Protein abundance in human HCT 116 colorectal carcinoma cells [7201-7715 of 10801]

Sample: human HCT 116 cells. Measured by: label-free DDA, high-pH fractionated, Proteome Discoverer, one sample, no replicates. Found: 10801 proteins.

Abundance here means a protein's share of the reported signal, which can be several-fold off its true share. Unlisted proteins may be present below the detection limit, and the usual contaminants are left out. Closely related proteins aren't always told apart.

CCDC85C: 3.8 ppm; KLHL8: 3.8 ppm; ITGA1: 3.8 ppm; PCGF2: 3.8 ppm; DENND5A: 3.8 ppm; GDE1: 3.8 ppm; CDK2AP1: 3.8 ppm; ADGRL2: 3.8 ppm; MYNN: 3.8 ppm; BRMS1: 3.8 ppm; NKAPD1: 3.8 ppm; GPR107: 3.8 ppm; DUSP14: 3.8 ppm; ABCD1: 3.7 ppm; METTL9: 3.7 ppm; SRSF8: 3.7 ppm; ATP6V1B1: 3.7 ppm; RFX2: 3.7 ppm; STX16: 3.7 ppm; SALL1: 3.7 ppm; ISL2: 3.7 ppm; SP110: 3.7 ppm; RHBDD2: 3.7 ppm; PCDH1: 3.7 ppm; RAB22A: 3.7 ppm; LTBP4: 3.7 ppm; SOX13: 3.7 ppm; CTDNEP1: 3.7 ppm; HYI: 3.7 ppm; USP30: 3.7 ppm.
BDH2: 3.7 ppm; CACHD1: 3.7 ppm; SV2A: 3.7 ppm; GNB5: 3.7 ppm; ZNF770: 3.7 ppm; TRAIP: 3.7 ppm; ADGRG1: 3.6 ppm; HOMEZ: 3.6 ppm; LAMA1: 3.6 ppm; TRIM37: 3.6 ppm; CNNM4: 3.6 ppm; TESC: 3.6 ppm; TGFBR2: 3.6 ppm; RPP21: 3.6 ppm; TMEM120A: 3.6 ppm; PEX12: 3.6 ppm; ATRAID: 3.6 ppm; MRPL36: 3.6 ppm; ACTR1B: 3.6 ppm; YJU2B: 3.6 ppm; TPGS1: 3.6 ppm; TSPAN3: 3.6 ppm; CHN1: 3.6 ppm; AKR1C3: 3.6 ppm; TMEM87B: 3.6 ppm; RBPMS: 3.6 ppm; HYAL2: 3.6 ppm; ZSCAN25: 3.6 ppm; CCDC18: 3.6 ppm; ANKRD10: 3.6 ppm.
SDHAF3: 3.6 ppm; NAT9: 3.6 ppm; SLC39A3: 3.6 ppm; RCOR3: 3.6 ppm; IFIT3: 3.6 ppm; PMEL: 3.6 ppm; MYORG: 3.6 ppm; DSTYK: 3.6 ppm; CAMKMT: 3.6 ppm; VSIR: 3.6 ppm; FBXL8: 3.5 ppm; SLC25A46: 3.5 ppm; IRAG2: 3.5 ppm; NPW: 3.5 ppm; CCN2: 3.5 ppm; CMC1: 3.5 ppm; CILK1: 3.5 ppm; UBE2J2: 3.5 ppm; GLRX2: 3.5 ppm; ENTREP3: 3.5 ppm; AP5M1: 3.5 ppm; SERAC1: 3.5 ppm; CNTROB: 3.5 ppm; IFT52: 3.5 ppm; GAS2: 3.5 ppm; TARBP1: 3.5 ppm; MGAT5: 3.5 ppm; GNG7: 3.5 ppm; HACE1: 3.5 ppm; SCAP: 3.5 ppm.
THEMIS2: 3.5 ppm; STYX: 3.5 ppm; FAM168A: 3.5 ppm; PPP2R5B: 3.5 ppm; FMNL3: 3.5 ppm; TRDMT1: 3.5 ppm; KIAA1191: 3.5 ppm; ZNF664: 3.5 ppm; LDAH: 3.5 ppm; LXN: 3.5 ppm; COA4: 3.4 ppm; SLC30A6: 3.4 ppm; RAB11B: 3.4 ppm; NAT14: 3.4 ppm; PLCL2: 3.4 ppm; SERPINB8: 3.4 ppm; FKRP: 3.4 ppm; CYSTM1: 3.4 ppm; TENT4A: 3.4 ppm; SATB2: 3.4 ppm; FOXJ2: 3.4 ppm; PDLIM3: 3.4 ppm; INO80B: 3.4 ppm; HCFC2: 3.4 ppm; MEX3B: 3.4 ppm; AFF1: 3.4 ppm; C9orf72: 3.4 ppm; SMAP1: 3.4 ppm; NDUFB1: 3.4 ppm; LAMC2: 3.4 ppm.
KDM4C: 3.4 ppm; SKA1: 3.4 ppm; GLB1L2: 3.4 ppm; CADM1: 3.4 ppm; FBXW8: 3.4 ppm; SUCO: 3.4 ppm; UCK1: 3.4 ppm; DIP2C: 3.4 ppm; TCEAL1: 3.4 ppm; RALGPS2: 3.4 ppm; SLC7A11: 3.4 ppm; RNF41: 3.4 ppm; SLC26A6: 3.4 ppm; UBL3: 3.4 ppm; INPP5A: 3.4 ppm; NRIP1: 3.4 ppm; FEM1C: 3.4 ppm; ITGB3: 3.4 ppm; SERINC1: 3.4 ppm; CNNM2: 3.4 ppm; SMARCD3: 3.4 ppm; MRGBP: 3.4 ppm; ATF6B: 3.4 ppm; SPICE1: 3.4 ppm; CHSY3: 3.4 ppm; CNN1: 3.3 ppm; CLDN7: 3.3 ppm; TRIM62: 3.3 ppm; SERINC3: 3.3 ppm; NCAM1: 3.3 ppm.
PNPLA8: 3.3 ppm; PPM1H: 3.3 ppm; RAD51D: 3.3 ppm; ATP10B: 3.3 ppm; DBF4: 3.3 ppm; TMLHE: 3.3 ppm; PSMB9: 3.3 ppm; AS3MT: 3.3 ppm; H1-6: 3.3 ppm; GCNT1: 3.3 ppm; MAP3K5: 3.3 ppm; CYP4F11: 3.3 ppm; COX18: 3.3 ppm; CLCN6: 3.3 ppm; ZNF704: 3.3 ppm; ZFYVE19: 3.3 ppm; COX11: 3.3 ppm; PPP1R11: 3.3 ppm; SELENOF: 3.3 ppm; CARD10: 3.3 ppm; TXNRD3: 3.3 ppm; CMPK2: 3.3 ppm; PROS1: 3.3 ppm; ANKRD35: 3.3 ppm; SULT1A1: 3.3 ppm; TM7SF2: 3.3 ppm; C1orf21: 3.3 ppm; EIF4EBP2: 3.2 ppm; GCH1: 3.2 ppm; NFKBIA: 3.2 ppm.
ABCC5: 3.2 ppm; TRERF1: 3.2 ppm; CEP44: 3.2 ppm; TENM3: 3.2 ppm; TMEM161A: 3.2 ppm; CCDC28A: 3.2 ppm; BMP1: 3.2 ppm; CNTRL: 3.2 ppm; RUSC2: 3.2 ppm; EME1: 3.2 ppm; ABAT: 3.2 ppm; ACTMAP: 3.2 ppm; CDK18: 3.2 ppm; USP20: 3.2 ppm; ANTXR1: 3.2 ppm; B3GALT6: 3.2 ppm; NR2F1: 3.2 ppm; TLE5: 3.2 ppm; TNRC6C: 3.2 ppm; GPS2: 3.2 ppm; HERPUD1: 3.2 ppm; PYCARD: 3.2 ppm; PGAP4: 3.2 ppm; MTHFR: 3.2 ppm; ZFAND2B: 3.2 ppm; GBP1: 3.2 ppm; ALDH3B1: 3.2 ppm; SLC39A6: 3.2 ppm; GPAT2: 3.2 ppm; TTC31: 3.2 ppm.
ACADL: 3.2 ppm; SLC6A6: 3.2 ppm; ATXN1: 3.2 ppm; CNKSR2: 3.2 ppm; RFX7: 3.2 ppm; SORBS1: 3.2 ppm; MBTPS2: 3.2 ppm; SIAH1: 3.2 ppm; KPTN: 3.2 ppm; TADA2A: 3.2 ppm; SNX14: 3.2 ppm; NNMT: 3.2 ppm; SH3RF3: 3.2 ppm; ZNF354A: 3.2 ppm; SEPTIN5: 3.2 ppm; PHYKPL: 3.2 ppm; SLC15A4: 3.2 ppm; CADPS2: 3.2 ppm; SPNS1: 3.2 ppm; ARMCX5: 3.2 ppm; SLC41A3: 3.2 ppm; WIPF3: 3.2 ppm; COL1A2: 3.2 ppm; ZNF14: 3.1 ppm; TMEM132A: 3.1 ppm; RFX3: 3.1 ppm; MIER3: 3.1 ppm; ALKBH7: 3.1 ppm; TMEM120B: 3.1 ppm; NAV3: 3.1 ppm.
NEXN: 3.1 ppm; TFPT: 3.1 ppm; ZNF580: 3.1 ppm; DGCR6L: 3.1 ppm; BLTP1: 3.1 ppm; NUDT8: 3.1 ppm; SOWAHB: 3.1 ppm; MARCHF6: 3.1 ppm; CCNC: 3.1 ppm; HSPB2: 3.1 ppm; TNK2: 3.1 ppm; GAS6: 3.1 ppm; ZSCAN18: 3.1 ppm; PHYHIPL: 3.1 ppm; FOXC1: 3.1 ppm; RWDD2B: 3.1 ppm; MORC4: 3.1 ppm; ZNF669: 3.1 ppm; SZT2: 3.1 ppm; SSH2: 3.1 ppm; PRKAG2: 3.1 ppm; TIGD2: 3.1 ppm; S100PBP: 3.1 ppm; TECPR1: 3.1 ppm; OPA3: 3.1 ppm; USP43: 3.1 ppm; TRIM13: 3.1 ppm; TNFAIP8L1: 3.1 ppm; PTPRU: 3.1 ppm; ARSB: 3.1 ppm.
IFNGR1: 3.1 ppm; VPS54: 3.1 ppm; ATXN7L2: 3.1 ppm; BMAL1: 3.1 ppm; C9orf40: 3.1 ppm; HSD17B7: 3 ppm; CENPT: 3 ppm; ZNF627: 3 ppm; MED10: 3 ppm; MGARP: 3 ppm; ZCCHC14: 3 ppm; B3GALNT2: 3 ppm; TMCO6: 3 ppm; FAAH: 3 ppm; STN1: 3 ppm; ZBED5: 3 ppm; RGS3: 3 ppm; GSTM4: 3 ppm; DTWD2: 3 ppm; EID2: 3 ppm; MCRIP1: 3 ppm; DDX3Y: 3 ppm; MED22: 3 ppm; GPR180: 3 ppm; BCL3: 3 ppm; HS6ST2: 3 ppm; MEGF8: 3 ppm; RNF6: 3 ppm; DEF8: 3 ppm; ZXDB: 3 ppm.
FBXL20: 3 ppm; TTC33: 3 ppm; LARGE2: 3 ppm; C4orf33: 3 ppm; LSM11: 3 ppm; BRSK2: 3 ppm; PRODH: 3 ppm; JTB: 3 ppm; FRMD6: 3 ppm; ZNF250: 3 ppm; JOSD1: 3 ppm; ZNF597: 3 ppm; TNFRSF21: 3 ppm; RUNDC1: 3 ppm; SLC1A3: 3 ppm; NR2C1: 3 ppm; CEBPG: 2.9 ppm; CCDC120: 2.9 ppm; PLXNA2: 2.9 ppm; TBC1D25: 2.9 ppm; CLK1: 2.9 ppm; SGO1: 2.9 ppm; PCDHB5: 2.9 ppm; ZBTB5: 2.9 ppm; TBC1D7: 2.9 ppm; SEMA3C: 2.9 ppm; CIR1: 2.9 ppm; PREX1: 2.9 ppm; CC2D2A: 2.9 ppm; TMX4: 2.9 ppm.
USF1: 2.9 ppm; MBIP: 2.9 ppm; ENTPD5: 2.9 ppm; IPP: 2.9 ppm; TMEM128: 2.9 ppm; SLC7A6: 2.9 ppm; B4GALT4: 2.9 ppm; DNAJC25: 2.9 ppm; RHOD: 2.9 ppm; CERS5: 2.9 ppm; TMEM44: 2.9 ppm; MAP3K1: 2.9 ppm; DHRS13: 2.9 ppm; CLIC3: 2.9 ppm; BCL7B: 2.9 ppm; LYRM2: 2.9 ppm; ETS1: 2.9 ppm; ANGEL2: 2.9 ppm; MYL6B: 2.9 ppm; TULP3: 2.9 ppm; HES1: 2.9 ppm; ZNF526: 2.9 ppm; PPT2: 2.9 ppm; CYP2U1: 2.9 ppm; PPM1L: 2.9 ppm; TOP1MT: 2.9 ppm; ZNF521: 2.9 ppm; WT1: 2.9 ppm; FRMD4A: 2.9 ppm; WASH2P: 2.9 ppm.
ZMIZ1: 2.9 ppm; OIP5: 2.9 ppm; COA8: 2.9 ppm; KRT20: 2.9 ppm; GPATCH2L: 2.9 ppm; ABHD5: 2.9 ppm; CEMIP: 2.9 ppm; PRXL2C: 2.9 ppm; CDA: 2.9 ppm; LARP6: 2.8 ppm; TAF12: 2.8 ppm; COMTD1: 2.8 ppm; AFAP1L2: 2.8 ppm; CENPL: 2.8 ppm; TROAP: 2.8 ppm; VWA1: 2.8 ppm; ZNF518B: 2.8 ppm; RAB24: 2.8 ppm; TMEM106C: 2.8 ppm; ST3GAL6: 2.8 ppm; MLX: 2.8 ppm; RGPD5: 2.8 ppm; FMN2: 2.8 ppm; ONECUT3: 2.8 ppm; TCP11L1: 2.8 ppm; SS18L2: 2.8 ppm; C8orf76: 2.8 ppm; AGMAT: 2.8 ppm; LRCH2: 2.8 ppm; WTIP: 2.8 ppm.
TNFAIP1: 2.8 ppm; SUPT3H: 2.8 ppm; AREL1: 2.8 ppm; TMEM168: 2.8 ppm; ENTPD2: 2.8 ppm; CLDN3: 2.8 ppm; MITD1: 2.8 ppm; CLRN3: 2.8 ppm; JCAD: 2.8 ppm; KDM8: 2.8 ppm; ABCA2: 2.8 ppm; NRP2: 2.8 ppm; GPC3: 2.8 ppm; TRAF3IP1: 2.8 ppm; DNAAF2: 2.8 ppm; PXMP2: 2.8 ppm; TUBA8: 2.8 ppm; IKBKE: 2.8 ppm; SREK1IP1: 2.8 ppm; ZNF32: 2.8 ppm; SNAPC1: 2.8 ppm; CRY2: 2.8 ppm; FBXO45: 2.8 ppm; RIPK3: 2.8 ppm; ADGRF1: 2.8 ppm; RYBP: 2.8 ppm; MTMR10: 2.7 ppm; SPRYD3: 2.7 ppm; GGT7: 2.7 ppm; SDHD: 2.7 ppm.
VMA22: 2.7 ppm; PPP1R12B: 2.7 ppm; ZBTB8A: 2.7 ppm; PCSK9: 2.7 ppm; TRAF5: 2.7 ppm; C19orf25: 2.7 ppm; LTO1: 2.7 ppm; STARD13: 2.7 ppm; SMIM13: 2.7 ppm; NEIL3: 2.7 ppm; MMP15: 2.7 ppm; RNF19B: 2.7 ppm; MLLT6: 2.7 ppm; EPHB3: 2.7 ppm; NRCAM: 2.7 ppm; MIER2: 2.7 ppm; PLXNC1: 2.7 ppm; ZSCAN20: 2.7 ppm; SDHC: 2.7 ppm; TYR: 2.7 ppm; ANKRD16: 2.7 ppm; MAFK: 2.7 ppm; ZNF445: 2.7 ppm; XYLT2: 2.7 ppm; ZNF267: 2.7 ppm; BAK1: 2.7 ppm; ZFP62: 2.7 ppm; PRPF40B: 2.7 ppm; TTC8: 2.7 ppm; HEXIM2: 2.7 ppm.
MAPKBP1: 2.7 ppm; YBX2: 2.7 ppm; CBLB: 2.7 ppm; HMGXB3: 2.7 ppm; E2F3: 2.7 ppm; TRIB1: 2.7 ppm; GABARAPL1: 2.6 ppm; SDCCAG8: 2.6 ppm; CUL9: 2.6 ppm; TLE2: 2.6 ppm; METTL18: 2.6 ppm; RASAL1: 2.6 ppm; FEZ2: 2.6 ppm; CRY1: 2.6 ppm; NDUFA11: 2.6 ppm; CHD5: 2.6 ppm; DYSF: 2.6 ppm; CRADD: 2.6 ppm; KIF5A: 2.6 ppm; FBXW5: 2.6 ppm; TAF1A: 2.6 ppm; RPUSD1: 2.6 ppm; PHC1: 2.6 ppm; PROX1: 2.6 ppm; FZR1: 2.6 ppm; SLC25A16: 2.6 ppm; MEX3C: 2.6 ppm; FBXL16: 2.6 ppm; NDEL1: 2.6 ppm; UPF3A: 2.6 ppm.
BMPR2: 2.6 ppm; ZSCAN26: 2.6 ppm; TDG: 2.6 ppm; GRTP1: 2.6 ppm; RNF168: 2.6 ppm; WDR53: 2.6 ppm; EVI5L: 2.6 ppm; GNPTG: 2.6 ppm; PDE4D: 2.6 ppm; PLCE1: 2.6 ppm; ZNF613: 2.6 ppm; IGSF1: 2.6 ppm; COX16: 2.6 ppm; BBS2: 2.6 ppm; BCL11B: 2.6 ppm; MYO15B: 2.6 ppm; TRAK2: 2.6 ppm; ZNF397: 2.6 ppm; C2orf76: 2.6 ppm; HSP90AA4P: 2.6 ppm; SLC25A17: 2.6 ppm; ELOVL7: 2.6 ppm; TVP23B: 2.6 ppm; PEX7: 2.6 ppm; IL6ST: 2.6 ppm; CPAP: 2.6 ppm; IRF5: 2.6 ppm; DOCK4: 2.5 ppm; HPS4: 2.5 ppm; ZNF646: 2.5 ppm.
TAF1D: 2.5 ppm; SARM1: 2.5 ppm; RPGRIP1L: 2.5 ppm; ZXDC: 2.5 ppm; CDX2: 2.5 ppm.